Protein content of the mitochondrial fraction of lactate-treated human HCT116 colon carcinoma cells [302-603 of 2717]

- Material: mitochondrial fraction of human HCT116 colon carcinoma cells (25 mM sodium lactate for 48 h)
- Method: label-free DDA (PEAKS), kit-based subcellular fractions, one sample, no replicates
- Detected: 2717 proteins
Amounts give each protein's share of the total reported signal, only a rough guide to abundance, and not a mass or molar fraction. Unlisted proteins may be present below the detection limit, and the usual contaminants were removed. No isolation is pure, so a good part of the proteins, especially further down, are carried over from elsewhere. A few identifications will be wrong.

302. TIMM23 (Mitochondrial import inner membrane translocase subunit Tim23) — 0.044%, known location: mitochondrion
303. RAB14 (Ras-related protein Rab-14) — 0.044%, known location: recycling endosome and early endosome membrane
304. MRPL39 (Large ribosomal subunit protein mL39) — 0.043%, known location: mitochondrion
305. CD9 (CD9 antigen) — 0.043%, known location: cell membrane and membrane
306. ACSL3 (Fatty acid CoA ligase Acsl3) — 0.043%, known location: mitochondrion and peroxisome
307. ECSIT (Evolutionarily conserved signaling intermediate in Toll pathway, mitochondrial) — 0.043%, known location: cytoplasm and nucleus
308. CCT5 (T-complex protein 1 subunit epsilon) — 0.042%, known location: cytoplasm and cytoskeleton
309. AGPAT5 (1-acyl-sn-glycerol-3-phosphate acyltransferase epsilon) — 0.042%, known location: endoplasmic reticulum and nucleus
310. PDHA1 (Pyruvate dehydrogenase E1 component subunit alpha, somatic form, mitochondrial) — 0.042%, known location: mitochondrion
311. SND1 (Staphylococcal nuclease domain-containing protein 1) — 0.042%, known location: cytoplasm and nucleus
312. RPL15 (Large ribosomal subunit protein eL15) — 0.042%, known location: cytoplasm
313. P4HB (Protein disulfide-isomerase) — 0.042%, known location: endoplasmic reticulum and melanosome
314. MRPL1 (Large ribosomal subunit protein uL1m) — 0.042%, known location: mitochondrion
315. ATP1B3 (Sodium/potassium-transporting ATPase subunit beta-3) — 0.041%, known location: apical cell membrane and basolateral cell membrane
316. DHX9 (ATP-dependent RNA helicase A) — 0.041%, known location: nucleus and nucleoplasm
317. TCP1 (T-complex protein 1 subunit alpha) — 0.041%, known location: cytoplasm and cytosol
318. GPC1 (Glypican-1) — 0.041%, known location: cell membrane and endosome
319. MRPL46 (Large ribosomal subunit protein mL46) — 0.041%, known location: mitochondrion
320. HSPA1A (Heat shock 70 kDa protein 1A) — 0.041%, known location: cytoplasm and nucleus
321. UQCR10 (Cytochrome b-c1 complex subunit 9) — 0.041%, known location: mitochondrion
322. SLC25A20 (Mitochondrial carnitine/acylcarnitine carrier protein) — 0.041%, known location: mitochondrion
323. SDCBP (Syntenin-1) — 0.041%, known location: cell junction and focal adhesion
324. DDX5 (Probable ATP-dependent RNA helicase DDX5) — 0.04%, known location: nucleus and nucleolus
325. HKDC1 (Hexokinase HKDC1) — 0.04%, known location: cytoplasm and mitochondrion
326. IPO5 (Importin-5) — 0.04%, known location: cytoplasm and nucleus
327. KTN1 (Kinectin) — 0.04%, known location: endoplasmic reticulum
328. RPS4X (Small ribosomal subunit protein eS4, X isoform) — 0.04%, known location: cytoplasm and nucleus
329. MRPL19 (Large ribosomal subunit protein bL19m) — 0.04%, known location: mitochondrion
330. ARMCX3 (Armadillo repeat-containing X-linked protein 3) — 0.04%, known location: mitochondrion and cytoplasm
331. IMPDH2 (Inosine-5'-monophosphate dehydrogenase 2) — 0.039%, known location: cytoplasm and nucleus
332. GRSF1 (G-rich sequence factor 1) — 0.039%, known location: mitochondrion and cytoplasm
333. FSCN1 (Fascin) — 0.039%, known location: cytoplasm and cytosol
334. MRPL3 (Large ribosomal subunit protein uL3m) — 0.039%, known location: mitochondrion
335. RPL12 (Large ribosomal subunit protein uL11) — 0.039%, known location: cytoplasm
336. BDH1 (D-beta-hydroxybutyrate dehydrogenase, mitochondrial) — 0.038%, known location: mitochondrion
337. POR (NADPH--cytochrome P450 reductase) — 0.038%, known location: endoplasmic reticulum
338. CTNND1 (Catenin delta-1) — 0.038%, known location: cell junction and adherens junction
339. KPNB1 (Importin subunit beta-1) — 0.038%, known location: cytoplasm and nucleus
340. RPS3 (Small ribosomal subunit protein uS3) — 0.038%, known location: cytoplasm and nucleus
341. MRPL44 (Large ribosomal subunit protein mL44) — 0.038%, known location: mitochondrion
342. EIF4A1 (Eukaryotic initiation factor 4A-I) — 0.038%, known location: cytoplasm and perinuclear region
343. PISD (Phosphatidylserine decarboxylase proenzyme, mitochondrial) — 0.038%, known location: mitochondrion and cytoplasm
344. LMAN1 (Protein ERGIC-53) — 0.038%, known location: endoplasmic reticulum and Golgi
345. MAVS (Mitochondrial antiviral-signaling protein) — 0.038%, known location: mitochondrion and peroxisome
346. RPS2 (Small ribosomal subunit protein uS5) — 0.038%, known location: cytoplasm and nucleus
347. RPS7 (Small ribosomal subunit protein eS7) — 0.038%, known location: cytoplasm and cytoskeleton
348. EEF1G (Elongation factor 1-gamma) — 0.037%
349. HNRNPA2B1 (Heterogeneous nuclear ribonucleoproteins A2/B1) — 0.037%, known location: nucleus and nucleoplasm
350. COL18A1 (Collagen alpha-1(XVIII) chain) — 0.037%, known location: secreted and extracellular space
351. EEF1A2 (Elongation factor 1-alpha 2) — 0.037%, known location: endoplasmic reticulum
352. MOGS (Mannosyl-oligosaccharide glucosidase) — 0.037%, known location: endoplasmic reticulum
353. RACK1 (Small ribosomal subunit protein RACK1) — 0.037%, known location: cell membrane and cytoplasm
354. MIF (Macrophage migration inhibitory factor) — 0.036%, known location: secreted and cytoplasm
355. GNB2 (Guanine nucleotide-binding protein G(I)/G(S)/G(T) subunit beta-2) — 0.036%, known location: cytoplasm and perinuclear region
356. APOOL (MICOS complex subunit MIC27) — 0.036%, known location: mitochondrion
357. CKB (Creatine kinase B-type) — 0.036%, known location: cytoplasm and cytosol
358. NUP210 (Nuclear pore membrane glycoprotein 210) — 0.036%, known location: nucleus and nuclear pore complex
359. CCT8 (T-complex protein 1 subunit theta) — 0.036%, known location: cytoplasm and cytoskeleton
360. KHDRBS1 (KH domain-containing, RNA-binding, signal transduction-associated protein 1) — 0.036%, known location: nucleus and cytoplasm
361. SSRP1 (FACT complex subunit SSRP1) — 0.036%, known location: nucleus and nucleolus
362. ACSL4 (Long-chain-fatty-acid--CoA ligase 4) — 0.036%, known location: mitochondrion and peroxisome
363. NDUFB3 (NADH dehydrogenase [ubiquinone] 1 beta subcomplex subunit 3) — 0.035%, known location: mitochondrion
364. CCT6A (T-complex protein 1 subunit zeta) — 0.035%, known location: cytoplasm
365. STT3A (Dolichyl-diphosphooligosaccharide--protein glycosyltransferase subunit STT3A) — 0.035%, known location: endoplasmic reticulum
366. LGALS1 (Galectin-1) — 0.035%, known location: secreted and extracellular space
367. SCO2 (Protein SCO2 homolog, mitochondrial) — 0.035%, known location: mitochondrion
368. RHOT1 (Mitochondrial Rho GTPase 1) — 0.035%, known location: mitochondrion
369. SEC61A1 (Protein transport protein Sec61 subunit alpha isoform 1) — 0.035%, known location: endoplasmic reticulum
370. PAM16 (Mitochondrial import inner membrane translocase subunit TIM16) — 0.035%, known location: mitochondrion
371. SURF1 (Surfeit locus protein 1) — 0.035%, known location: mitochondrion
372. RPS3A (Small ribosomal subunit protein eS1) — 0.035%, known location: cytoplasm and nucleus
373. MARCHF5 (E3 ubiquitin-protein ligase MARCHF5) — 0.035%, known location: mitochondrion and endoplasmic reticulum
374. MFN2 (Mitofusin-2) — 0.034%, known location: mitochondrion
375. MRPS30 (Large ribosomal subunit protein mL65) — 0.034%, known location: mitochondrion
376. APMAP (Adipocyte plasma membrane-associated protein) — 0.034%, known location: membrane
377. RPL13A (Large ribosomal subunit protein uL13) — 0.034%, known location: cytoplasm
378. SSR1 (Translocon-associated protein subunit alpha) — 0.034%, known location: endoplasmic reticulum
379. NME2 (Nucleoside diphosphate kinase B) — 0.034%, known location: cytoplasm and cell projection
380. EZR (Ezrin) — 0.034%, known location: apical cell membrane and cell projection
381. RPLP2 (Large ribosomal subunit protein P2) — 0.034%
382. RPL38 (Large ribosomal subunit protein eL38) — 0.034%, known location: cytoplasm
383. FDFT1 (Squalene synthase) — 0.034%, known location: endoplasmic reticulum
384. CD44 (CD44 antigen) — 0.034%, known location: cell membrane and cell projection
385. SUPT16H (FACT complex subunit SPT16) — 0.033%, known location: nucleus and chromosome
386. MTDH (Protein LYRIC) — 0.033%, known location: endoplasmic reticulum and nucleus
387. MRPL49 (Large ribosomal subunit protein mL49) — 0.033%, known location: mitochondrion
388. CAV1 (Caveolin-1) — 0.033%, known location: Golgi and cell membrane
389. DNAJA3 (DnaJ homolog subfamily A member 3, mitochondrial) — 0.033%, known location: mitochondrion and cytoplasm
390. COA3 (Cytochrome c oxidase assembly factor 3 homolog, mitochondrial) — 0.033%, known location: mitochondrion
391. RPL27 (Large ribosomal subunit protein eL27) — 0.033%, known location: cytoplasm and cytosol
392. PITPNB (Phosphatidylinositol transfer protein beta isoform) — 0.033%, known location: Golgi and endoplasmic reticulum
393. NME3 (Nucleoside diphosphate kinase 3) — 0.033%, known location: mitochondrion and cytoplasm
394. RPS14 (Small ribosomal subunit protein uS11) — 0.032%, known location: cytoplasm and nucleus
395. DHX15 (ATP-dependent RNA helicase DHX15) — 0.032%, known location: nucleus and nucleolus
396. NDUFA3 (NADH dehydrogenase [ubiquinone] 1 alpha subcomplex subunit 3) — 0.032%, known location: mitochondrion
397. SLC38A2 (Sodium-coupled neutral amino acid symporter 2) — 0.032%, known location: cell membrane
398. CCT4 (T-complex protein 1 subunit delta) — 0.032%, known location: cytoplasm and melanosome
399. SFPQ (Splicing factor, proline- and glutamine-rich) — 0.032%, known location: nucleus and cytoplasm
400. S100A6 (Protein S100-A6) — 0.031%, known location: nucleus and cytoplasm
401. MGST1 (Microsomal glutathione S-transferase 1) — 0.031%, known location: endoplasmic reticulum and mitochondrion
402. RPL24 (Large ribosomal subunit protein eL24) — 0.031%, known location: cytoplasm
403. RPL30 (Large ribosomal subunit protein eL30) — 0.031%, known location: cytoplasm
404. SNRPD2 (Small nuclear ribonucleoprotein Sm D2) — 0.031%, known location: cytoplasm and cytosol
405. HIGD1A (HIG1 domain family member 1A, mitochondrial) — 0.031%, known location: mitochondrion
406. PCBP1 (Poly(rC)-binding protein 1) — 0.031%, known location: nucleus and cytoplasm
407. RAB5C (Ras-related protein Rab-5C) — 0.031%, known location: cell membrane and early endosome membrane
408. HIGD2A (HIG1 domain family member 2A, mitochondrial) — 0.031%, known location: mitochondrion
409. RMDN3 (Regulator of microtubule dynamics protein 3) — 0.031%, known location: mitochondrion and cytoplasm
410. RPL27A (Large ribosomal subunit protein uL15) — 0.031%, known location: cytoplasm
411. UQCC2 (Ubiquinol-cytochrome c reductase complex assembly factor 2) — 0.031%, known location: mitochondrion
412. MRPL13 (Large ribosomal subunit protein uL13m) — 0.03%, known location: mitochondrion
413. SNRPD3 (Small nuclear ribonucleoprotein Sm D3) — 0.03%, known location: cytoplasm and cytosol
414. MTPAP (Poly(A) RNA polymerase, mitochondrial) — 0.03%, known location: cytoplasm and mitochondrion
415. DNAJC19 (Mitochondrial import inner membrane translocase subunit TIM14) — 0.03%, known location: mitochondrion
416. NDUFAF2 (NADH dehydrogenase [ubiquinone] 1 alpha subcomplex assembly factor 2) — 0.03%, known location: mitochondrion
417. MRPL50 (Large ribosomal subunit protein mL50) — 0.03%, known location: mitochondrion
418. MAOA (Amine oxidase [flavin-containing] A) — 0.03%, known location: mitochondrion
419. SLIRP (SRA stem-loop-interacting RNA-binding protein, mitochondrial) — 0.03%, known location: mitochondrion and nucleus
420. TMEM11 (Transmembrane protein 11, mitochondrial) — 0.03%, known location: mitochondrion
421. PKP2 (Plakophilin-2) — 0.03%, known location: nucleus and cell junction
422. FLNB (Filamin-B) — 0.03%, known location: cytoplasm and cell cortex
423. DNAJA1 (DnaJ homolog subfamily A member 1) — 0.029%, known location: membrane and cytoplasm
424. CALM2 (Calmodulin-2) — 0.029%, known location: cytoplasm and cytoskeleton
425. MRPL28 (Large ribosomal subunit protein bL28m) — 0.029%, known location: mitochondrion
426. COMT (Catechol O-methyltransferase) — 0.029%, known location: cytoplasm and cell membrane
427. SPG7 (Mitochondrial inner membrane m-AAA protease component paraplegin) — 0.029%, known location: mitochondrion
428. ITGB4 (Integrin beta-4) — 0.029%, known location: cell membrane and cell junction
429. RTN4 (Reticulon-4) — 0.029%, known location: endoplasmic reticulum and cell membrane
430. LONP1 (Lon protease homolog, mitochondrial) — 0.029%, known location: mitochondrion
431. CALR (Calreticulin) — 0.029%, known location: endoplasmic reticulum and cytoplasm
432. MLEC (Malectin) — 0.029%, known location: endoplasmic reticulum
433. ABCB7 (Iron-sulfur clusters transporter ABCB7, mitochondrial) — 0.029%, known location: mitochondrion
434. GFPT2 (Glutamine--fructose-6-phosphate aminotransferase [isomerizing] 2) — 0.028%
435. SHMT2 (Serine hydroxymethyltransferase, mitochondrial) — 0.028%, known location: mitochondrion and cytoplasm
436. ARMC1 (Armadillo repeat-containing protein 1) — 0.028%, known location: cytoplasm and mitochondrion
437. PON2 (Serum paraoxonase/arylesterase 2) — 0.028%, known location: membrane
438. UQCC3 (Ubiquinol-cytochrome-c reductase complex assembly factor 3) — 0.028%, known location: mitochondrion
439. SFXN4 (Sideroflexin-4) — 0.028%, known location: mitochondrion
440. IQGAP1 (Ras GTPase-activating-like protein IQGAP1) — 0.028%, known location: cell membrane and nucleus
441. MRPL24 (Large ribosomal subunit protein uL24m) — 0.028%, known location: mitochondrion
442. MYO1B (Unconventional myosin-Ib) — 0.027%
443. FLNA (Filamin-A) — 0.027%, known location: cytoplasm and cell cortex
444. MRPL11 (Large ribosomal subunit protein uL11m) — 0.027%, known location: mitochondrion
445. DLD (Dihydrolipoyl dehydrogenase, mitochondrial) — 0.027%, known location: mitochondrion and nucleus
446. BCL2L13 (Bcl-2-like protein 13) — 0.027%, known location: mitochondrion and nucleus
447. SYNJ2BP (Synaptojanin-2-binding protein) — 0.027%, known location: mitochondrion
448. HMGB1 (High mobility group protein B1) — 0.027%, known location: nucleus and chromosome
449. ACTB (Actin, cytoplasmic 1) — 0.027%, known location: cytoplasm and cytoskeleton
450. TIMM17A (Mitochondrial import inner membrane translocase subunit Tim17-A) — 0.027%, known location: mitochondrion
451. RMND1 (Required for meiotic nuclear division protein 1 homolog) — 0.027%, known location: mitochondrion
452. SF3A1 (Splicing factor 3A subunit 1) — 0.027%, known location: nucleus
453. RPL21 (Large ribosomal subunit protein eL21) — 0.027%, known location: cytoplasm and cytosol
454. MRPL2 (Large ribosomal subunit protein uL2m) — 0.027%, known location: mitochondrion
455. MYL12B (Myosin regulatory light chain 12B) — 0.027%
456. NONO (Non-POU domain-containing octamer-binding protein) — 0.027%, known location: nucleus and nucleolus
457. CDCP1 (CUB domain-containing protein 1) — 0.026%, known location: cell membrane and secreted
458. YWHAE (14-3-3 protein epsilon) — 0.026%, known location: nucleus and cytoplasm
459. TECR (Very-long-chain enoyl-CoA reductase) — 0.026%, known location: endoplasmic reticulum
460. MRPL9 (Large ribosomal subunit protein bL9m) — 0.026%, known location: mitochondrion
461. SLC25A15 (Mitochondrial ornithine transporter 1) — 0.026%, known location: mitochondrion
462. MRPL23 (Large ribosomal subunit protein uL23m) — 0.026%, known location: mitochondrion
463. CAMK2D (Calcium/calmodulin-dependent protein kinase type II subunit delta) — 0.026%, known location: cell membrane and sarcolemma
464. MICOS10 (MICOS complex subunit MIC10) — 0.026%, known location: mitochondrion
465. RPL18A (Large ribosomal subunit protein eL20) — 0.026%, known location: cytoplasm
466. H3-7 (Histone H3-7) — 0.026%, known location: nucleus and chromosome
467. COMTD1 (Catechol O-methyltransferase domain-containing protein 1) — 0.025%, known location: membrane
468. RPS5 (Small ribosomal subunit protein uS7) — 0.025%, known location: cytoplasm and nucleus
469. RPS11 (Small ribosomal subunit protein uS17) — 0.025%, known location: cytoplasm and nucleus
470. RAB10 (Ras-related protein Rab-10) — 0.025%, known location: cytoplasmic vesicle membrane and Golgi
471. RCC2 (Protein RCC2) — 0.025%, known location: nucleus and nucleolus
472. SNRPD1 (Small nuclear ribonucleoprotein Sm D1) — 0.025%, known location: cytoplasm and cytosol
473. TMED7 (Transmembrane emp24 domain-containing protein 7) — 0.025%, known location: endoplasmic reticulum and Golgi
474. TMEM126A (Transmembrane protein 126A) — 0.025%, known location: mitochondrion
475. G3BP1 (Ras GTPase-activating protein-binding protein 1) — 0.025%, known location: cytoplasm and cytosol
476. RPS12 (Small ribosomal subunit protein eS12) — 0.025%, known location: cytoplasm and nucleus
477. UBA1 (Ubiquitin-like modifier-activating enzyme 1) — 0.025%, known location: cytoplasm and mitochondrion
478. NCLN (BOS complex subunit NCLN) — 0.025%, known location: endoplasmic reticulum
479. PSMD13 (26S proteasome non-ATPase regulatory subunit 13) — 0.025%
480. TM9SF2 (Transmembrane 9 superfamily member 2) — 0.025%, known location: endosome membrane and Golgi
481. RPL32 (Large ribosomal subunit protein eL32) — 0.025%, known location: cytoplasm
482. TRMT10C (tRNA methyltransferase 10 homolog C) — 0.025%, known location: mitochondrion
483. GLUD1 (Glutamate dehydrogenase 1, mitochondrial) — 0.025%, known location: mitochondrion and endoplasmic reticulum
484. MTX3 (Metaxin-3) — 0.024%, known location: mitochondrion
485. CYB5R1 (NADH-cytochrome b5 reductase 1) — 0.024%, known location: membrane
486. MYH10 (Myosin-10) — 0.024%, known location: cell projection and lamellipodium
487. RPL14 (Large ribosomal subunit protein eL14) — 0.024%, known location: cytoplasm
488. GADD45GIP1 (Large ribosomal subunit protein mL64) — 0.024%, known location: mitochondrion and nucleus
489. ROMO1 (Reactive oxygen species modulator 1) — 0.024%, known location: mitochondrion
490. LDHA (L-lactate dehydrogenase A chain) — 0.024%, known location: cytoplasm
491. SNRNP70 (U1 small nuclear ribonucleoprotein 70 kDa) — 0.024%, known location: nucleus and nucleoplasm
492. DHCR24 (Delta(24)-sterol reductase) — 0.024%, known location: endoplasmic reticulum and Golgi
493. DECR1 (2,4-dienoyl-CoA reductase [(3E)-enoyl-CoA-producing], mitochondrial) — 0.024%, known location: mitochondrion
494. MRPL16 (Large ribosomal subunit protein uL16m) — 0.024%, known location: mitochondrion
495. TMX1 (Thioredoxin-related transmembrane protein 1) — 0.024%, known location: endoplasmic reticulum and mitochondrion
496. GANAB (Neutral alpha-glucosidase AB) — 0.023%, known location: endoplasmic reticulum and Golgi
497. MFF (Mitochondrial fission factor) — 0.023%, known location: mitochondrion and peroxisome
498. PDF (Peptide deformylase, mitochondrial) — 0.023%, known location: mitochondrion
499. ABHD10 (Palmitoyl-protein thioesterase ABHD10, mitochondrial) — 0.023%, known location: mitochondrion
500. MRPL58 (Large ribosomal subunit protein mL62) — 0.023%, known location: mitochondrion
501. RPSA (Small ribosomal subunit protein uS2) — 0.023%, known location: cell membrane and cytoplasm
502. ARMC10 (Armadillo repeat-containing protein 10) — 0.023%, known location: endoplasmic reticulum and mitochondrion
503. RPL19 (Large ribosomal subunit protein eL19) — 0.023%, known location: cytoplasm
504. MRPL21 (Large ribosomal subunit protein bL21m) — 0.023%, known location: mitochondrion
505. ACTN4 (Alpha-actinin-4) — 0.023%, known location: nucleus and cytoplasm
506. RPL28 (Large ribosomal subunit protein eL28) — 0.023%, known location: cytoplasm
507. CHCHD4 (Mitochondrial intermembrane space import and assembly protein 40) — 0.023%, known location: mitochondrion
508. PCBP2 (Poly(rC)-binding protein 2) — 0.023%, known location: nucleus and cytoplasm
509. PPP2R1A (Serine/threonine-protein phosphatase 2A 65 kDa regulatory subunit A alpha isoform) — 0.023%, known location: cytoplasm and nucleus
510. PCYOX1 (Prenylcysteine oxidase 1) — 0.022%, known location: lysosome
511. UQCC1 (Ubiquinol-cytochrome c reductase complex assembly factor 1) — 0.022%, known location: mitochondrion and cytoplasmic vesicle
512. VARS1 (Valine--tRNA ligase) — 0.022%
513. RPS6 (Small ribosomal subunit protein eS6) — 0.022%, known location: cytoplasm and nucleus
514. MRPL43 (Large ribosomal subunit protein mL43) — 0.022%, known location: mitochondrion
515. AKAP13 (A-kinase anchor protein 13) — 0.022%, known location: cytoplasm and cytosol
516. MRPL53 (Large ribosomal subunit protein mL53) — 0.022%, known location: mitochondrion
517. ILVBL (2-hydroxyacyl-CoA lyase 2) — 0.022%, known location: endoplasmic reticulum
518. TRABD (TraB domain-containing protein) — 0.021%
519. TIMM21 (Mitochondrial import inner membrane translocase subunit Tim21) — 0.021%, known location: mitochondrion
520. GART (Trifunctional purine biosynthetic protein adenosine-3) — 0.021%
521. GNAI1 (Guanine nucleotide-binding protein G(i) subunit alpha-1) — 0.021%, known location: nucleus and cytoplasm
522. SF3B3 (Splicing factor 3B subunit 3) — 0.021%, known location: nucleus
523. LGALS3BP (Galectin-3-binding protein) — 0.021%, known location: secreted and extracellular space
524. FKBP8 (Peptidyl-prolyl cis-trans isomerase FKBP8) — 0.021%, known location: mitochondrion
525. EIF5A (Eukaryotic translation initiation factor 5A-1) — 0.021%, known location: cytoplasm and nucleus
526. MT-ND5 (NADH-ubiquinone oxidoreductase chain 5) — 0.021%, known location: mitochondrion
527. CD59 (CD59 glycoprotein) — 0.021%, known location: cell membrane and secreted
528. TMEM43 (Transmembrane protein 43) — 0.021%, known location: endoplasmic reticulum and nucleus
529. EMD (Emerin) — 0.021%, known location: nucleus
530. SNRPN (Small nuclear ribonucleoprotein-associated protein N) — 0.021%, known location: nucleus
531. PDIA6 (Protein disulfide-isomerase A6) — 0.02%, known location: endoplasmic reticulum and cell membrane
532. SMIM20 (Small integral membrane protein 20) — 0.02%, known location: mitochondrion and secreted
533. H1-2 (Histone H1.2) — 0.02%, known location: nucleus and chromosome
534. GCN1 (Stalled ribosome sensor GCN1) — 0.02%, known location: cytoplasm
535. HACD3 (Very-long-chain (3R)-3-hydroxyacyl-CoA dehydratase 3) — 0.02%, known location: endoplasmic reticulum
536. ILF3 (Interleukin enhancer-binding factor 3) — 0.02%, known location: nucleus and nucleolus
537. HMOX2 (Heme oxygenase 2) — 0.02%, known location: microsome membrane and endoplasmic reticulum
538. DLST (Dihydrolipoyllysine-residue succinyltransferase component of 2-oxoglutarate dehydrogenase complex, mitochondrial) — 0.02%, known location: mitochondrion and nucleus
539. GDF15 (Growth/differentiation factor 15) — 0.02%, known location: secreted
540. COX11 (Cytochrome c oxidase assembly protein COX11, mitochondrial) — 0.02%, known location: mitochondrion
541. PDCD6IP (Programmed cell death 6-interacting protein) — 0.02%, known location: cytoplasm and cytosol
542. SDHD (Succinate dehydrogenase [ubiquinone] cytochrome b small subunit, mitochondrial) — 0.02%, known location: mitochondrion
543. CDC42 (Cell division control protein 42 homolog) — 0.02%, known location: cell membrane and cytoplasm
544. PGK1 (Phosphoglycerate kinase 1) — 0.02%, known location: cytoplasm and cytosol
545. EEF1B2 (Elongation factor 1-beta) — 0.02%
546. SYNCRIP (Heterogeneous nuclear ribonucleoprotein Q) — 0.02%, known location: cytoplasm and microsome
547. MRPL40 (Large ribosomal subunit protein mL40) — 0.019%, known location: mitochondrion
548. TIMM10 (Mitochondrial import inner membrane translocase subunit Tim10) — 0.019%, known location: mitochondrion
549. SUB1 (Activated RNA polymerase II transcriptional coactivator p15) — 0.019%, known location: nucleus
550. MAIP1 (m-AAA protease-interacting protein 1, mitochondrial) — 0.019%, known location: mitochondrion
551. TMED2 (Transmembrane emp24 domain-containing protein 2) — 0.019%, known location: cytoplasmic vesicle membrane and cytoplasmic vesicle
552. RPS16 (Small ribosomal subunit protein uS9) — 0.019%, known location: cytoplasm and nucleus
553. FUS (RNA-binding protein FUS) — 0.019%, known location: nucleus
554. DDX21 (Nucleolar RNA helicase 2) — 0.019%, known location: nucleus and nucleolus
555. RPL23A (Large ribosomal subunit protein uL23) — 0.019%, known location: cytoplasm and nucleus
556. MRPL41 (Large ribosomal subunit protein mL41) — 0.019%, known location: mitochondrion
557. EIF3A (Eukaryotic translation initiation factor 3 subunit A) — 0.019%, known location: cytoplasm
558. TIMMDC1 (Complex I assembly factor TIMMDC1, mitochondrial) — 0.019%, known location: mitochondrion
559. NDUFAF1 (Complex I intermediate-associated protein 30, mitochondrial) — 0.019%, known location: mitochondrion
560. DNM2 (Dynamin-2) — 0.019%, known location: cytoplasm and cytoskeleton
561. MTHFD1 (C-1-tetrahydrofolate synthase, cytoplasmic) — 0.019%, known location: cytoplasm
562. MRPL22 (Large ribosomal subunit protein uL22m) — 0.019%, known location: mitochondrion
563. BUB3 (Mitotic checkpoint protein BUB3) — 0.019%, known location: nucleus and chromosome
564. SF3B1 (Splicing factor 3B subunit 1) — 0.019%, known location: nucleus
565. TUBA1C (Tubulin alpha-1C chain) — 0.019%, known location: cytoplasm and cytoskeleton
566. SLC25A29 (Mitochondrial basic amino acids transporter) — 0.019%, known location: mitochondrion
567. TMED9 (Transmembrane emp24 domain-containing protein 9) — 0.019%, known location: endoplasmic reticulum and Golgi
568. ABCB10 (ATP-binding cassette sub-family B member 10, mitochondrial) — 0.019%, known location: mitochondrion
569. DHCR7 (7-dehydrocholesterol reductase) — 0.019%, known location: endoplasmic reticulum
570. HNRNPF (Heterogeneous nuclear ribonucleoprotein F) — 0.019%, known location: nucleus and nucleoplasm
571. TM9SF3 (Transmembrane 9 superfamily member 3) — 0.018%, known location: membrane
572. PABPC1 (Polyadenylate-binding protein 1) — 0.018%, known location: cytoplasm and stress granule
573. B2M (Beta-2-microglobulin) — 0.018%, known location: secreted and cell surface
574. RPL11 (Large ribosomal subunit protein uL5) — 0.018%, known location: nucleus and nucleolus
575. ESYT1 (Extended synaptotagmin-1) — 0.018%, known location: endoplasmic reticulum and cell membrane
576. RPS18 (Small ribosomal subunit protein uS13) — 0.018%, known location: cytoplasm
577. BANF1 (Barrier-to-autointegration factor) — 0.018%, known location: nucleus and chromosome
578. ITGA3 (Integrin alpha-3) — 0.018%, known location: cell membrane and cell projection
579. HSD17B4 (Peroxisomal multifunctional enzyme type 2) — 0.018%, known location: peroxisome
580. ILF2 (Interleukin enhancer-binding factor 2) — 0.018%, known location: nucleus and nucleolus
581. SEC22B (Vesicle-trafficking protein SEC22b) — 0.018%, known location: endoplasmic reticulum and Golgi
582. ALDH18A1 (Delta-1-pyrroline-5-carboxylate synthase) — 0.018%, known location: mitochondrion
583. EXOG (Nuclease EXOG, mitochondrial) — 0.018%, known location: mitochondrion
584. PGAM1 (Phosphoglycerate mutase 1) — 0.018%
585. SPTBN1 (Spectrin beta chain, non-erythrocytic 1) — 0.017%, known location: cytoplasm and cytoskeleton
586. LAMP1 (Lysosome-associated membrane glycoprotein 1) — 0.017%, known location: lysosome and endosome membrane
587. NDRG1 (Protein NDRG1) — 0.017%, known location: cytoplasm and cytosol
588. DAP3 (Small ribosomal subunit protein mS29) — 0.017%, known location: mitochondrion
589. OSBPL8 (Oxysterol-binding protein-related protein 8) — 0.017%, known location: endoplasmic reticulum and nucleus
590. PFKP (ATP-dependent 6-phosphofructokinase, platelet type) — 0.017%, known location: cytoplasm
591. BCAP31 (B-cell receptor-associated protein 31) — 0.017%, known location: endoplasmic reticulum
592. MRPL27 (Large ribosomal subunit protein bL27m) — 0.017%, known location: mitochondrion
593. OPA3 (Optic atrophy 3 protein) — 0.017%, known location: mitochondrion
594. MTHFD1L (Monofunctional C1-tetrahydrofolate synthase, mitochondrial) — 0.017%, known location: mitochondrion
595. RRBP1 (Ribosome-binding protein 1) — 0.017%, known location: endoplasmic reticulum
596. MT-ND1 (NADH-ubiquinone oxidoreductase chain 1) — 0.017%, known location: mitochondrion
597. MRPL14 (Large ribosomal subunit protein uL14m) — 0.017%, known location: mitochondrion
598. STT3B (Dolichyl-diphosphooligosaccharide--protein glycosyltransferase subunit STT3B) — 0.017%, known location: endoplasmic reticulum
599. SLC25A19 (Mitochondrial thiamine pyrophosphate carrier) — 0.017%, known location: mitochondrion
600. TBRG4 (FAST kinase domain-containing protein 4) — 0.017%, known location: mitochondrion
601. SPTLC1 (Serine palmitoyltransferase 1) — 0.017%, known location: endoplasmic reticulum
602. HLA-A (HLA class I histocompatibility antigen, A alpha chain) — 0.017%, known location: cell membrane and endoplasmic reticulum
603. CS (Citrate synthase, mitochondrial) — 0.017%, known location: mitochondrion